== Arabidopsis thaliana At1g80930 (MIF4G domain-containing protein / MA3 domain-containing protein) ==

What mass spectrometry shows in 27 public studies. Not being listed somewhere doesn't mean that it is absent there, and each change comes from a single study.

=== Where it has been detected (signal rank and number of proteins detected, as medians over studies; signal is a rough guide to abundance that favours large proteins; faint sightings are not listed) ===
• rosette: #1800 of 4600 (2 studies, 140 to 3400)
• cultured cells: #2200 of 5100 (2 studies, 1700 to 2600)
• root: #3000 of 7100 (4 studies, 2000 to 5300)
• seed: #3800 of 7800 (1 study)
• whole plant: #4200 of 8500 (2 studies, 4000 to 4500)
• cell suspension culture: #3300 of 4800 (1 study)
• seedling: #4300 of 6200 (4 studies, 3000 to 4300)

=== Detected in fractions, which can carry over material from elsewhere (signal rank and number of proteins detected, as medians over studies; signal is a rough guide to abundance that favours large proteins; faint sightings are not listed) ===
• leaf nuclei, nuclear extract: #160 of 1600 (1 study)
• inflorescence, nuclei-enriched extract: #300 of 3200 (1 study)
• cultured cells, clathrin-coated vesicles: #790 of 3400 (1 study)
• root, plasma membrane: #1400 of 4800 (1 study)

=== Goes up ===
• pNHP1 line vs wild type [leaves of 28-day-old Arabidopsis thaliana plants]: 6.3-fold (n=3)
• pNHP2 line vs wild type [leaves of 28-day-old Arabidopsis thaliana plants]: 9.5-fold (n=3)

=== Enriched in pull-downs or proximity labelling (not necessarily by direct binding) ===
• NRPD1-3xFLAG pull-down vs nrpd1-3 mutant without tag [anti-FLAG pull-downs from flowers of Arabidopsis thaliana]: 4.2-fold (n=3)
• nuclear TurboID-YFP-NLS vs wild type, both with 50 µM biotin for 3 h [streptavidin pull-downs from 5-day-old Arabidopsis thaliana seedlings]: 2.4-fold (n=3)
• GBPL3-TurboID-3HA pull-down vs wild-type control pull-down [streptavidin pull-downs from biotin-treated 7-day-old Arabidopsis thaliana seedlings]: 2.4-fold (n=2)
• ACINUS-TurboID vs TurboID-YFP control [streptavidin pull-downs from 10-day-old Arabidopsis thaliana seedlings]: 53-fold (n=3)
• ACINUSΔRSB-TurboID vs TurboID-YFP control [streptavidin pull-downs from 10-day-old Arabidopsis thaliana seedlings]: 3.3-fold (n=3)
• PININ-TurboID vs TurboID-YFP control [streptavidin pull-downs from 10-day-old Arabidopsis thaliana seedlings]: 24-fold (n=3)
• SR45-TurboID vs TurboID-YFP control [streptavidin pull-downs from 10-day-old Arabidopsis thaliana seedlings]: 44-fold (n=3)
• ACINUS-VENUS-TurboID pull-down vs YFP-TurboID control pull-down [anti-GFP pull-downs from total extracts of 10-day-old Arabidopsis thaliana seedlings]: quantified only in ACINUS bait (n=3)
• ACINUS-VENUS-TurboID pull-down vs YFP-TurboID control pull-down [anti-GFP pull-downs from nucleus-enriched extracts of 10-day-old Arabidopsis thaliana seedlings]: 700-fold (n=3)
• RSB-TurboID pull-down vs YFP-TurboID control [streptavidin pull-downs from biotin-treated Arabidopsis thaliana seedlings expressing TurboID fusions]: 10-fold (n=3)